# Stom (Stomatin) in Mus musculus [P54116] (entries 1 to 198 of 397)

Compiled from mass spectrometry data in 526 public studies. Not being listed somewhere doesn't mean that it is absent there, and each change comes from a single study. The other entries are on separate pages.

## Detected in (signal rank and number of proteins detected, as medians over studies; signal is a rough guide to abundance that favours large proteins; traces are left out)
• liver-recruited macrophages | #83 of 4600 (1 study)
• alveolar macrophages | #92 of 4000 (1 study)
• splenic red pulp macrophages | #120 of 6400 (1 study)
• Hoxb8-derived macrophages | #210 of 5100 (2 studies, 130 to 280)
• pulmonary artery smooth muscle cells | #190 of 2200 (1 study)
• gonadal white adipocytes | #370 of 7600 (1 study)
• macrophages | #330 of 5500 (2 studies, 120 to 540)
• bone marrow-derived macrophages (Mus musculus with Mycobacterium avium) | #210 of 2100 (1 study)
• J774A.1 cells | #370 of 5900 (1 study)
• femur | #430 of 6200 (1 study)
• hematopoietic progenitor cells | #450 of 6600 (1 study)
• peritoneal macrophages | #460 of 6800 (1 study)
• pelvis | #470 of 6100 (1 study)
• forearm bone | #480 of 6400 (1 study)
• preosteoclasts | #450 of 5600 (1 study)
• AML cells | #470 of 5600 (1 study)
• RAW264.7 cells | #400 of 3800 (6 studies, 200 to 1400)
• Hoxb8-derived neutrophils | #410 of 3900 (1 study)
• thoracic aorta | #600 of 7900 (1 study)
• bone marrow-derived dendritic cells (Mus musculus with Murine coronavirus) | #340 of 2600 (1 study)
• bone marrow monocytes | #460 of 4100 (1 study)
• calvaria | #490 of 4600 (1 study)
• GT1-7 cells | #450 of 3700 (1 study)
• Neuro-2a cells | #540 of 5200 (4 studies, 450 to 930)
• reticulocytes | #340 of 2000 (1 study)
• bone marrow-derived macrophages | #470 of 3600 (13 studies, middle half 220 to 500)
• natural killer cells | #540 of 4600 (1 study)
• monocytic MDSCs | #350 of 1900 (1 study)
• lymph node fibroblastic reticular cells | #430 of 2800 (1 study)
• bone marrow neutrophils | #510 of 3700 (4 studies, 410 to 580)
• spleen | #670 of 6300 (12 studies, middle half 460 to 1200)
• bone marrow | #430 of 2600 (5 studies, 400 to 700)
• blood myeloid cells | #660 of 6000 (1 study)
• lung neutrophils | #540 of 4000 (2 studies, 510 to 570)
• lineage-negative bone marrow cells | #570 of 4000 (1 study)
• peritoneal exudate cells | #690 of 4700 (1 study)
• spinal cord macrophages | #920 of 8400 (1 study)
• C2C12 cells | #800 of 6100 (2 studies, 450 to 1100)
• preCFU-E bone marrow progenitors | #680 of 4400 (1 study)
• immortalized macrophages | #610 of 3400 (2 studies, 180 to 1000)
• IMG microglial cells | #920 of 7700 (2 studies, 800 to 1000)
• cardiac outflow tract | #820 of 6200 (1 study)
• blood basophils | #640 of 3700 (1 study)
• C2C12 myotubes | #650 of 3700 (4 studies, 400 to 1000)
• cultured microglia | #900 of 7000 (1 study)
• subcutaneous adipose tissue | #850 of 6200 (2 studies)
• mini-oocytes | #850 of 6000 (1 study)
• visceral adipose tissue | #880 of 6300 (2 studies, 870 to 890)
• pancreatic cancer cells | #950 of 7100 (1 study)
• feces (microbial community with Mus musculus) | #310 of 750 (1 study)
• brain endothelial cells | #750 of 4300 (5 studies, 520 to 1800)
• preMegE bone marrow progenitors | #750 of 4200 (1 study)
• aorta | #750 of 3600 (5 studies, 440 to 1500)
• immortalized bone marrow-derived macrophages | #850 of 4400 (5 studies, 640 to 1600)
• subcutaneous white adipose tissue | #1000 of 6100 (3 studies, 950 to 1200)
• cornea | #440 of 1100 (1 study)
• lung | #940 of 5000 (21 studies, middle half 730 to 1400)
• TtT/GF cells | #610 of 2000 (1 study)
• dorsal root ganglion macrophages | #600 of 1900 (1 study)
• leukemia stem cells | #1100 of 6100 (2 studies, 190 to 2000)
• middle cerebral artery | #460 of 1100 (1 study)
• superior mesenteric artery | #720 of 2400 (1 study)
• cecal submucosal edema | #660 of 2100 (1 study)
• adipose tissue | #1200 of 6500 (1 study)
• NCU10K cells | #890 of 3600 (1 study)
• brown adipose tissue | #990 of 4300 (11 studies, middle half 730 to 1200)
• tendon | #820 of 3000 (2 studies, 520 to 1100)
• right ventricle | #1100 of 4900 (3 studies, 780 to 1300)
• bone marrow-derived dendritic cells | #830 of 2900 (2 studies, 290 to 1400)
• left atrium | #1100 of 5300 (2 studies, 960 to 1300)
• epididymal white adipose tissue | #1200 of 5500 (4 studies, 1000 to 1600)
• fibroblasts | #1500 of 7900 (1 study)
• full-grown oocytes | #1000 of 3800 (2 studies, 590 to 1400)
• lung tumor-derived cells | #720 of 1800 (1 study)
• gonadal adipose tissue | #1400 of 6400 (1 study)
• tenocytes | #1300 of 6200 (1 study)
• NSC-34 cells | #1400 of 6300 (1 study)
• blood plasma | #540 of 960 (3 studies, 410 to 1700)
• N9 microglia | #1400 of 6300 (1 study)
• heart | #1000 of 3400 (36 studies, middle half 840 to 1300)
• right atrium | #1300 of 5500 (2 studies, 1000 to 1500)
• cardiomyocytes | #1100 of 3900 (2 studies, 930 to 1200)
• bone marrow inflammatory monocytes | #1400 of 6700 (1 study)
• reprogrammed hepatocytes | #1100 of 3800 (1 study)
• hepatoma cells | #1700 of 8600 (1 study)
• small mesenteric artery | #590 of 1100 (1 study)
• jejunum | #1300 of 5400 (3 studies, 1000 to 2100)
• paw skin | #1500 of 6900 (2 studies, 800 to 2200)
• metaphase II oocytes | #750 of 1600 (1 study)
• aortic root | #920 of 2400 (1 study)
• germinal vesicle oocytes | #1100 of 3800 (2 studies, 750 to 1500)
• testis | #1400 of 5500 (8 studies, middle half 1100 to 1600)
• heart left ventricle | #1200 of 4200 (5 studies, 530 to 1700)
• AML12 cells | #1200 of 4100 (3 studies, 1100 to 1200)
• left ventricle | #1400 of 4800 (5 studies, 670 to 1500)
• pericytes | #1400 of 5000 (1 study)
• Hoxb8-FL cells | #1000 of 2600 (1 study)
• RIL-175 cells | #860 of 1900 (1 study)
• small intestine epithelium | #1300 of 4200 (2 studies, 930 to 1700)
• ovary | #1700 of 6900 (2 studies, 1500 to 1800)
• astrocytes | #1700 of 6800 (2 studies, 1100 to 2300)
• circle of Willis | #1300 of 4000 (1 study)
• peritoneal mast cells | #1400 of 4700 (1 study)
• aortic arch | #920 of 1900 (2 studies, 920 to 930)
• ileum | #1700 of 6100 (1 study)
• sperm | #1400 of 4200 (3 studies, 1300 to 1600)
• 3T3-L1 adipocytes | #1200 of 3000 (1 study)
• BV-2 cells | #1400 of 4300 (4 studies, 950 to 1600)
• 2-cell embryo | #930 of 1800 (2 studies, 600 to 1300)
• gonadal white adipose tissue | #700 of 1000 (1 study)
• synovial fluid | #960 of 2000 (1 study)
• stomach | #1900 of 7700 (3 studies, 850 to 2100)
• calvarial osteoblasts | #1500 of 4800 (1 study)
• hepatocytes | #1900 of 7100 (2 studies, 1800 to 1900)
• back skin dermis | #960 of 1900 (1 study)
• 8-cell embryo | #1300 of 3400 (2 studies, 660 to 1900)
• muscle | #1300 of 3500 (1 study)
• round spermatids | #1600 of 5200 (1 study)
• lung adenocarcinoma cells | #1700 of 5500 (1 study)
• muscle-tendon junction | #1400 of 3400 (1 study)
• late 2-cell embryo | #1700 of 5200 (2 studies, 1600 to 1800)
• oocytes | #1200 of 2800 (4 studies, 930 to 2100)
• cortico-hippocampal neurons | #1500 of 3800 (1 study)
• blood progenitor cells | #2200 of 8300 (1 study)
• microglia | #1900 of 6000 (7 studies, 310 to 4000)
• 1-cell embryo | #1100 of 2000 (2 studies, 730 to 1500)
• back skin | #1500 of 3600 (1 study)
• Hepa 1-6 cells | #2000 of 6100 (2 studies, 1900 to 2000)
• colon epithelium (Mus musculus with Citrobacter rodentium) | #2000 of 6300 (1 study)
• sciatic nerve | #2000 of 6400 (5 studies, 1200 to 2200)
• late 1-cell embryo | #1900 of 5200 (2 studies)
• bEnd.3 cells | #1900 of 5300 (2 studies, 1800 to 2000)
• cortical cultures | #1700 of 4200 (1 study)
• intestinal epithelial cells | #2200 of 7300 (1 study)
• MII oocytes | #1900 of 5200 (2 studies)
• dorsal root ganglion | #2500 of 8800 (2 studies, 2500 to 2600)
• skin fibroblasts | #2000 of 5400 (1 study)
• 4-cell embryo | #1200 of 2000 (3 studies, 600 to 1700)
• liver | #1900 of 5100 (74 studies, middle half 1500 to 2300)
• colon | #1800 of 4400 (8 studies, middle half 1300 to 2100)
• nucleus pulposus | #1800 of 4300 (1 study)
• liver endothelial cells | #1800 of 4100 (1 study)
• cortical thymic epithelial cells | #1500 of 2900 (1 study)
• RAW264.7 cells (Mus musculus with Streptococcus suis) | #1500 of 2800 (1 study)
• osteoclasts | #1600 of 3400 (1 study)
• forepaw | #1700 of 3500 (1 study)
• lung fibroblasts | #2400 of 7100 (1 study)
• thymus | #2500 of 7900 (2 studies, 2400 to 2600)
• large intestine | #2400 of 7300 (1 study)
• abscess interface (Mus musculus with Staphylococcus aureus) | #1300 of 2200 (1 study)
• kidney abscess (Mus musculus with Staphylococcus aureus) | #1300 of 2100 (1 study)
• glomerular endothelial cells | #1800 of 4000 (1 study)
• MEF cells | #2100 of 5100 (1 study)
• lung tumor | #2000 of 5000 (2 studies, 1600 to 2400)
• ear dermis | #1300 of 2000 (1 study)
• cortical astrocytes | #1800 of 3900 (2 studies, 700 to 2900)
• spinal cord stem cell cultures | #2000 of 4900 (1 study)
• cortical cultures (Mus musculus with Human alphaherpesvirus 1) | #1900 of 4100 (1 study)
• Th17 cells | #2300 of 6000 (1 study)
• skin | #1600 of 2700 (3 studies, 1200 to 1800)
• olfactory bulb | #2200 of 5200 (2 studies, 1700 to 2700)
• colon epithelial cells | #2300 of 5800 (4 studies, 2200 to 3200)
• neuroblastoma tumor | #2800 of 8200 (2 studies, 2300 to 3200)
• distal colon | #2400 of 6000 (1 study)
• MIN6 cells | #2800 of 8300 (1 study)
• Hoxb8 progenitor cells | #2100 of 4800 (1 study)
• hippocampal neurons | #2700 of 7300 (2 studies, 2000 to 3400)
• embryonic fibroblasts | #2300 of 5500 (23 studies, middle half 1600 to 3100)
• glomerulus | #2500 of 6100 (5 studies, 1100 to 3700)
• intestine | #2800 of 7800 (2 studies, 2700 to 2800)
• diaphragm | #2500 of 6100 (1 study)
• heart infarct border zone | #1800 of 2900 (1 study)
• cancer-associated fibroblasts | #2400 of 5500 (1 study)
• soleus muscle | #2300 of 4900 (4 studies, 950 to 3400)
• ML-1 cells | #2700 of 7000 (1 study)
• cerebellum | #2600 of 6000 (2 studies, 2500 to 2600)
• fetal liver HSPCs | #2100 of 3800 (1 study)
• cecum | #2200 of 4200 (1 study)
• proximal colon | #2600 of 5900 (1 study)
• skeletal muscle | #2100 of 3700 (8 studies, middle half 1400 to 2400)
• liver sinusoidal endothelial cells | #2800 of 6500 (1 study)
• morula | #2300 of 4300 (2 studies, 2000 to 2500)
• saliva | #1800 of 2700 (1 study)
• BMA3.1A7 cells | #2600 of 5500 (1 study)
• primary myoblasts | #2500 of 5000 (2 studies, 1700 to 3300)
• CD4+ T cells | #3000 of 7100 (3 studies, 1300 to 3300)
• retina | #2800 of 6100 (5 studies, 2300 to 4000)
• alveolar type 2 cells | #2300 of 3700 (1 study)
• mIMCD-3 cells | #2600 of 5100 (2 studies, 2200 to 3100)
• forebrain | #3200 of 7600 (1 study)
• kidney | #2900 of 5900 (16 studies, middle half 2300 to 3500)
• glomeruli | #3700 of 9700 (1 study)
• MutuDC cells | #3100 of 6400 (1 study)
• small intestine | #3000 of 6000 (2 studies, 2800 to 3100)
• muscle stem cells | #2900 of 5900 (2 studies, 2200 to 3700)
• neural stem cells | #2500 of 4000 (1 study)
• NIH-3T3 cells | #3300 of 6800 (3 studies, 1700 to 3400)
• small cell lung cancer cells | #3100 of 5700 (1 study)